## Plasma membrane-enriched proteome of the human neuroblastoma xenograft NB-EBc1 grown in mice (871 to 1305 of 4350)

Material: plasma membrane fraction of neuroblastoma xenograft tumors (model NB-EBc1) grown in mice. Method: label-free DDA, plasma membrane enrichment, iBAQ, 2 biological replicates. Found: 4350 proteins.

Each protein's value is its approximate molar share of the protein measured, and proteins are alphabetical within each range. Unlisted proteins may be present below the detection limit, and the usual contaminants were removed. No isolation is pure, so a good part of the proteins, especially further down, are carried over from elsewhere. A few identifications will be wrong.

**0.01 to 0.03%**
ABCC4: usual location: basolateral cell membrane and apical cell membrane; ABHD17B: usual location: cell membrane and recycling endosome membrane; ABRACL; ACLY: usual location: cytoplasm and cytosol; ACTN1: usual location: cytoplasm and cytoskeleton; ADD1: usual location: cytoplasm and cytoskeleton; ADGRL2: usual location: postsynaptic cell membrane; ADPGK: usual location: secreted; AGK: usual location: mitochondrion; ALDOC; ALG11: usual location: endoplasmic reticulum; ALG8: usual location: endoplasmic reticulum.
ANP32E: usual location: cytoplasm and nucleus; ANXA1: usual location: nucleus and cytoplasm; AP2A1: usual location: cell membrane and membrane; APOO: usual location: mitochondrion and secreted; ARF5: usual location: Golgi and cytoplasm; ARFRP1: usual location: Golgi; ARL8A: usual location: late endosome membrane and lysosome; ARPC1A: usual location: cytoplasm and cytoskeleton; ATAD1: usual location: mitochondrion and peroxisome; ATIC: usual location: cytoplasm and cytosol; ATP11C: usual location: cell membrane and endoplasmic reticulum; ATP2C1: usual location: Golgi.
ATP6AP2: usual location: endoplasmic reticulum and lysosome; ATP6V1C1: usual location: cytoplasmic vesicle and secretory vesicle; ATP6V1H: usual location: cytoplasmic vesicle and clathrin-coated vesicle membrane; AUP1: usual location: endoplasmic reticulum and lipid droplet; B2M: usual location: secreted and cell surface; BUB3: usual location: nucleus and chromosome; C12orf57: usual location: cytoplasm; CAD: usual location: cytoplasm and nucleus; CAVIN1: usual location: membrane and caveola; CDC42SE2: usual location: cytoplasm and cytoskeleton; CDH13: usual location: cell membrane and cytoplasm; CDIPT: usual location: endoplasmic reticulum and cell membrane.
CDK5: usual location: cytoplasm and nucleus; CFL2: usual location: nucleus and cytoplasm; CHMP4A: usual location: cytoplasmic vesicle membrane and late endosome membrane; CHMP6: usual location: endomembrane system and endosome membrane; CKM: usual location: cytoplasm; CLGN: usual location: endoplasmic reticulum; CLIC1: usual location: nucleus and cytoplasm; CNP: usual location: membrane and melanosome; CNPY4: usual location: secreted; CNTN2: usual location: cell membrane; COPA: usual location: cytoplasm and Golgi; COPB2: usual location: cytoplasm and cytosol.
COPE: usual location: cytoplasm and Golgi; COPS6: usual location: nucleus and cytoplasm; COPZ1: usual location: cytoplasm and Golgi; CORO1C: usual location: cell membrane and cell projection; COX20: usual location: mitochondrion; COX7A2L: usual location: mitochondrion; CPNE3: usual location: nucleus and cytoplasm; CRABP2: usual location: cytoplasm and endoplasmic reticulum; CRELD1: usual location: membrane; CRELD2: usual location: endoplasmic reticulum; CRTAP: usual location: secreted and extracellular space; CTPS1: usual location: cytoplasm and cytosol.
CTSD: usual location: lysosome and melanosome; DBI: usual location: endoplasmic reticulum and Golgi; DCTN2: usual location: cytoplasm and cytoskeleton; DDAH2: usual location: cytoplasm and mitochondrion; DDC; DDR2: usual location: cell membrane; DDX5: usual location: nucleus and nucleolus; DHX9: usual location: nucleus and nucleoplasm; DNM1L: usual location: cytoplasm and cytosol; DSG2: usual location: cell membrane and cell junction; EEF1G; EIF2S1: usual location: cytoplasm and stress granule.
EIF2S3: usual location: cytoplasm and cytosol; EIF3B: usual location: cytoplasm and stress granule; EIF3M: usual location: cytoplasm; ELOVL1: usual location: endoplasmic reticulum; ELOVL5: usual location: endoplasmic reticulum and cell projection; EMC1: usual location: endoplasmic reticulum; EMC3: usual location: endoplasmic reticulum; ERLEC1: usual location: endoplasmic reticulum; EZR: usual location: apical cell membrane and cell projection; FADS1: usual location: endoplasmic reticulum and mitochondrion; FAM177A1; FAM3C: usual location: secreted and cytoplasmic vesicle.
FDPS: usual location: cytoplasm; FERMT2: usual location: cytoplasm and cell cortex; FKBP2: usual location: endoplasmic reticulum; FLNA: usual location: cytoplasm and cell cortex; GNG8: usual location: cell membrane; GNS: usual location: lysosome; GOLM1: usual location: Golgi; GOSR1: usual location: Golgi; GPD2: usual location: mitochondrion; HADHA: usual location: mitochondrion; HADHB: usual location: mitochondrion and endoplasmic reticulum; HDGF: usual location: nucleus and cytoplasm.
HLA-A: usual location: cell membrane and endoplasmic reticulum; HMOX1: usual location: endoplasmic reticulum; HNRNPA0: usual location: nucleus; HNRNPH1: usual location: nucleus and nucleoplasm; HPRT1: usual location: cytoplasm; HS2ST1: usual location: Golgi; HSPA4: usual location: cytoplasm; HSPE1: usual location: mitochondrion; ICAM2: usual location: membrane and cell projection; IGFBP2: usual location: secreted; ILF3: usual location: nucleus and nucleolus; IPO9: usual location: cytoplasm and nucleus.
ISLR2: usual location: cell membrane; IST1: usual location: cytoplasmic vesicle and cytoplasm; ITGA1: usual location: membrane; ITGA7: usual location: membrane; KHDRBS1: usual location: nucleus and cytoplasm; KIF5B: usual location: cytoplasm and cytoskeleton; LDAH: usual location: lipid droplet and endoplasmic reticulum; LETM1: usual location: mitochondrion; LMAN2L: usual location: endoplasmic reticulum and Golgi; LNPK: usual location: endoplasmic reticulum; LRPAP1: usual location: rough endoplasmic reticulum lumen and endoplasmic reticulum; LRRC57: usual location: membrane.
LSS: usual location: endoplasmic reticulum; LYPLA2: usual location: cytoplasm; LZTS1: usual location: cytoplasm and cell membrane; MAGEA10: usual location: nucleus; MAOA: usual location: mitochondrion; MAP4K4: usual location: cytoplasm; MBOAT7: usual location: endoplasmic reticulum; MOGS: usual location: endoplasmic reticulum; MPP1: usual location: cell membrane and cell projection; MPZ: usual location: cell membrane and myelin membrane; MRPL12: usual location: mitochondrion; MSMO1: usual location: endoplasmic reticulum.
MT-CO2: usual location: mitochondrion; MT-ND5: usual location: mitochondrion; MTARC1: usual location: mitochondrion and membrane; MTHFD1: usual location: cytoplasm; MTPN: usual location: cytoplasm and nucleus; MYCBP: usual location: cytoplasm and nucleus; MYOF: usual location: cell membrane and nucleus; NAPG: usual location: membrane and Golgi; NDRG3; NDUFA2: usual location: mitochondrion; NDUFA8: usual location: mitochondrion; NDUFB4: usual location: mitochondrion.
NDUFB5: usual location: mitochondrion; NDUFS2: usual location: mitochondrion; NDUFS5: usual location: mitochondrion; NDUFV2: usual location: mitochondrion; NECTIN3: usual location: cell membrane and postsynaptic cell membrane; NHERF1: usual location: cytoplasm and apical cell membrane; NOMO2/NOMO3: usual location: endoplasmic reticulum; NPTN: usual location: cell membrane and postsynaptic density; NRP1: usual location: secreted and mitochondrion; NUP210: usual location: nucleus and nuclear pore complex; NUP62: usual location: nucleus and nuclear pore complex; ORAI2: usual location: cell membrane.
ORMDL3: usual location: endoplasmic reticulum; P4HA1: usual location: endoplasmic reticulum; PA2G4: usual location: cytoplasm and nucleus; PAFAH1B3: usual location: cytoplasm; PAM16: usual location: mitochondrion; PDAP1; PDZD11: usual location: secreted and cytoplasm; PFDN2: usual location: nucleus and cytoplasm; PFKM: usual location: cytoplasm; PGD: usual location: cytoplasm; PIGK: usual location: endoplasmic reticulum; PIGS: usual location: endoplasmic reticulum.
PIGX: usual location: endoplasmic reticulum; PITPNB: usual location: Golgi and endoplasmic reticulum; PLOD3: usual location: rough endoplasmic reticulum and endoplasmic reticulum; PRLHR: usual location: cell membrane; PRMT1: usual location: nucleus and nucleoplasm; PRXL2A: usual location: cytoplasm and secreted; PSMA1: usual location: cytoplasm and nucleus; PSMA4: usual location: cytoplasm and nucleus; PSMB3: usual location: cytoplasm and nucleus; PSMB5: usual location: cytoplasm and nucleus; PSMC1: usual location: cytoplasm and nucleus; PSMC2: usual location: cytoplasm.
PSMC5: usual location: cytoplasm and nucleus; PSMC6: usual location: cytoplasm and nucleus; PTP4A2: usual location: cell membrane and early endosome; QDPR; RAB13: usual location: cell membrane and cytoplasmic vesicle membrane; RAB29: usual location: cell membrane and cytoplasm; RAB39A: usual location: cell membrane and cytoplasmic vesicle; RAB39B: usual location: cell membrane and cytoplasmic vesicle membrane; RAB8B: usual location: cell membrane and cytoplasmic vesicle; RAD23B: usual location: nucleus and cytoplasm; RAP2A: usual location: midbody and cell projection; RBBP7: usual location: nucleus.
RELL1: usual location: cell membrane; RETREG2: usual location: endoplasmic reticulum; RHBDD2: usual location: Golgi; RHEB: usual location: endomembrane system and lysosome; RHOT2: usual location: mitochondrion; RPL37A: usual location: cytoplasm; RPS16: usual location: cytoplasm and nucleus; RPS23: usual location: cytoplasm and cytosol; RPS25: usual location: cytoplasm; RPS5: usual location: cytoplasm and nucleus; RPS7: usual location: cytoplasm and cytoskeleton; RTL1: usual location: membrane.
RTN3: usual location: endoplasmic reticulum and Golgi; RUSF1: usual location: membrane; SAMM50: usual location: mitochondrion and cytoplasm; SCAMP4: usual location: membrane; SCAMP5: usual location: cell membrane and Golgi; SCARB2: usual location: lysosome; SCG2: usual location: secreted; SDC1: usual location: membrane and secreted; SDHB: usual location: mitochondrion; SEC62: usual location: endoplasmic reticulum; SEPTIN11: usual location: cytoplasm and cytoskeleton; SERBP1: usual location: cytoplasm and nucleus.
SGPL1: usual location: endoplasmic reticulum; SLC12A7: usual location: cell membrane; SLC25A10: usual location: mitochondrion; SLC25A24: usual location: mitochondrion; SLC30A7: usual location: Golgi and cytoplasmic vesicle; SLC35F2: usual location: membrane; SLC35F6: usual location: mitochondrion and lysosome; SLC39A6: usual location: cell membrane and cell projection; SLC4A1: usual location: cell membrane and basolateral cell membrane; SLC7A1: usual location: cell membrane; SLC9A6: usual location: endosome membrane and recycling endosome membrane; SLIRP: usual location: mitochondrion and nucleus.
SNAP23: usual location: cell membrane and synapse; SNAP29: usual location: cytoplasm and Golgi; SNX3: usual location: early endosome and cytoplasmic vesicle; SPNS1: usual location: lysosome and mitochondrion; SRC: usual location: cell membrane and mitochondrion; SRPRA: usual location: endoplasmic reticulum; SRSF3: usual location: nucleus and cytoplasm; SSB: usual location: nucleus; STARD3NL: usual location: late endosome membrane; STRAP: usual location: cytoplasm and nucleus; STX10: usual location: Golgi; STX3: usual location: apical cell membrane and nucleus.
STX5: usual location: endoplasmic reticulum and Golgi; SV2A: usual location: presynapse and cytoplasmic vesicle; SYT1: usual location: cytoplasmic vesicle and secretory vesicle membrane; TBCA: usual location: cytoplasm and cytoskeleton; TGOLN2: usual location: cell membrane and Golgi; TH: usual location: cytoplasm and perinuclear region; TIMM23/TIMM23B: usual location: mitochondrion; TIMM50: usual location: mitochondrion and nucleus; TIMMDC1: usual location: mitochondrion; TIPRL: usual location: cytoplasm; TJP1: usual location: cell membrane and cell junction; TLN1: usual location: cell projection and ruffle membrane.
TM9SF1: usual location: lysosome and cytoplasmic vesicle; TMED1: usual location: cell membrane and endoplasmic reticulum; TMEM119: usual location: cell membrane and cytoplasm; TMEM167A: usual location: Golgi; TMEM222: usual location: membrane and cell projection; TMEM230: usual location: membrane and Golgi; TMEM30A: usual location: membrane and cell membrane; TMEM9: usual location: lysosome and late endosome membrane; TMPO: usual location: nucleus and chromosome; TOR1A: usual location: endoplasmic reticulum and nucleus; TPD52L2; TSN: usual location: cytoplasm and nucleus.
TUBB6: usual location: cytoplasm and cytoskeleton; UBE2I: usual location: nucleus and cytoplasm; UBE2L3/UBE2L5: usual location: nucleus and cytoplasm; UBE2V1: usual location: nucleus; UBXN4: usual location: endoplasmic reticulum and nucleus; UMPS; VPS28: usual location: cell membrane and late endosome membrane; VPS29: usual location: cytoplasm and membrane; WDFY1: usual location: early endosome; WDR1: usual location: cytoplasm and cytoskeleton; XKR7: usual location: cell membrane; XXYLT1: usual location: endoplasmic reticulum.
YIF1A: usual location: endoplasmic reticulum and Golgi; YIPF3: usual location: cell membrane and cytoplasm; YIPF6: usual location: Golgi; ZC3HAV1L.

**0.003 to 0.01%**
ABI2: usual location: cytoplasm and nucleus; ACTL6A: usual location: nucleus; ADSL; ADSS2: usual location: cytoplasm and mitochondrion; ALG2: usual location: endoplasmic reticulum; ANP32B: usual location: nucleus and cytoplasm; ANXA5; ARHGAP1: usual location: cytoplasm; ARPC2: usual location: cytoplasm and cytoskeleton; ARPC5: usual location: cytoplasm and cytoskeleton; ATG3: usual location: cytoplasm; ATP6AP1: usual location: endoplasmic reticulum and cytoplasmic vesicle; ATP7A: usual location: Golgi and cell membrane; BCL2L13: usual location: mitochondrion and nucleus; BLVRA: usual location: cytoplasm and cytosol; BST2: usual location: Golgi and cell membrane; BTF3: usual location: cytoplasm and nucleus.
BTN2A1: usual location: membrane; C19orf25; CANT1: usual location: endoplasmic reticulum and Golgi; CAPN5; CBX3: usual location: nucleus; CD58: usual location: cell membrane; CDK1: usual location: nucleus and cytoplasm; CDK5RAP3: usual location: endoplasmic reticulum and cytoplasm; CERS6: usual location: endoplasmic reticulum; CLCC1: usual location: endoplasmic reticulum; CMPK1: usual location: nucleus and cytoplasm; CNDP2: usual location: cytoplasm; CNN3; CNTN1: usual location: cell membrane; CRABP1: usual location: cytoplasm; CYFIP1: usual location: cytoplasm and perinuclear region; DBNL: usual location: cytoplasm and cytoskeleton.
DEGS1: usual location: mitochondrion and endoplasmic reticulum; DNAJC3: usual location: endoplasmic reticulum; DOLPP1: usual location: endoplasmic reticulum; DPYSL3: usual location: cytoplasm and cell projection; DYNC1LI1: usual location: cytoplasm and chromosome; EBAG9: usual location: Golgi; ECE1: usual location: cell membrane; EEF1D: usual location: nucleus; EFNA5: usual location: cell membrane and membrane; EIF3F: usual location: cytoplasm; EIF3L: usual location: cytoplasm; EIF6: usual location: cytoplasm and nucleus; ELOB: usual location: nucleus; EPRS1: usual location: cytoplasm and cytosol; ERH: usual location: nucleus; FAM241B: usual location: membrane; FEN1: usual location: nucleus and nucleolus.
FH: usual location: mitochondrion and cytoplasm; FMNL2: usual location: cytoplasm; GDPD1: usual location: cytoplasm and membrane; GLUL: usual location: cytoplasm and cytosol; GOLGA5: usual location: Golgi; GPRC5C: usual location: cell membrane and cytoplasmic vesicle membrane; GPX1: usual location: cytoplasm and mitochondrion; H1-3: usual location: nucleus and chromosome; HACD2: usual location: endoplasmic reticulum; HIKESHI: usual location: cytoplasm and cytosol; HYAL2: usual location: cell membrane; IARS1: usual location: cytoplasm and cytosol; IDH2: usual location: mitochondrion; IGF1R: usual location: cell membrane; IKBIP: usual location: endoplasmic reticulum; IL13RA2: usual location: cell membrane; IPO7: usual location: cytoplasm and nucleus.
KDSR: usual location: endoplasmic reticulum; KPNA3: usual location: cytoplasm and nucleus; LEMD2: usual location: nucleus and cytoplasm; LGALS3: usual location: cytoplasm and nucleus; LGALS8: usual location: cytoplasmic vesicle and cytoplasm; LMBRD1: usual location: endoplasmic reticulum and lysosome; LRPPRC: usual location: mitochondrion and nucleus; MAGEA4; MAGOH: usual location: nucleus and cytoplasm; MMP14: usual location: cell membrane and melanosome; MYDGF: usual location: secreted and endoplasmic reticulum; MYL1; MYO1C: usual location: cytoplasm and nucleus; MYO1D: usual location: cytoplasm and perikaryon; NARS1: usual location: cytoplasm; NCKAP1: usual location: cell membrane and cell projection; NDUFA11: usual location: mitochondrion.
NDUFA7: usual location: mitochondrion; NDUFB6: usual location: mitochondrion; NDUFS7: usual location: mitochondrion; NDUFS8: usual location: mitochondrion; NONO: usual location: nucleus and nucleolus; NPEPPS: usual location: cytoplasm and cytosol; OCIAD2: usual location: endosome and mitochondrion; PABPC1: usual location: cytoplasm and stress granule; PAFAH1B1: usual location: cytoplasm and cytoskeleton; PAK2: usual location: cytoplasm and nucleus; PALS2: usual location: membrane; PCOLCE: usual location: secreted; PCSK1N: usual location: secreted and Golgi; PDCD10: usual location: cytoplasm and Golgi; PDGFRB: usual location: cell membrane and cytoplasmic vesicle; PFN2: usual location: cytoplasm and cytoskeleton; PIGU: usual location: endoplasmic reticulum.
PLEKHA6; PLGRKT: usual location: cell membrane; POFUT1: usual location: endoplasmic reticulum; PRKDC: usual location: nucleus and nucleolus; PSMB1: usual location: cytoplasm and nucleus; PSMC4: usual location: cytoplasm and nucleus; PSMD1; PSMD11: usual location: nucleus and cytoplasm; PSMD2; PSMD4; PSME1; PVR: usual location: cell membrane and secreted; RAB23: usual location: cell membrane and cytoplasm; RAE1: usual location: cytoplasm and nucleus; RDH14; RFC3: usual location: nucleus; RHOB: usual location: late endosome membrane and cell membrane.
RPS15: usual location: cytoplasm; RPS2: usual location: cytoplasm and nucleus; RTCB: usual location: nucleus and cytoplasm; SCD: usual location: endoplasmic reticulum; SCG3: usual location: cytoplasmic vesicle and secretory vesicle; SELENOS: usual location: endoplasmic reticulum and cytoplasm; SERINC1: usual location: endoplasmic reticulum; SLC35A2: usual location: endoplasmic reticulum and Golgi; SLC35B2: usual location: Golgi; SMIM7: usual location: membrane; SPRYD7; SPTBN2: usual location: cytoplasm and cytoskeleton; STEAP3: usual location: endosome membrane; STX18: usual location: endoplasmic reticulum and Golgi; STX1B: usual location: membrane and nucleus; STXBP4: usual location: cytoplasm; SYNCRIP: usual location: cytoplasm and microsome.
SYNGR1: usual location: cytoplasmic vesicle and secretory vesicle; TFG: usual location: endoplasmic reticulum; TIMM17B: usual location: mitochondrion; TMEM127: usual location: cell membrane and cytoplasm; TMEM179B: usual location: membrane; TMEM237: usual location: membrane and cell projection; TMEM41B: usual location: endoplasmic reticulum and endomembrane system; TMEM51: usual location: membrane; TMEM87A: usual location: cell membrane and Golgi; TMSB15B/TMSB15A: usual location: cytoplasm and cytoskeleton; TMX2: usual location: endoplasmic reticulum and mitochondrion; TMX4: usual location: nucleus and endoplasmic reticulum; TNFRSF19: usual location: membrane; TRIP13; TXNDC17: usual location: cytoplasm; TXNL1: usual location: cytoplasm and nucleus; ULBP3: usual location: cell membrane.
VPS35: usual location: cytoplasm and membrane; ZW10: usual location: cytoplasm and endoplasmic reticulum.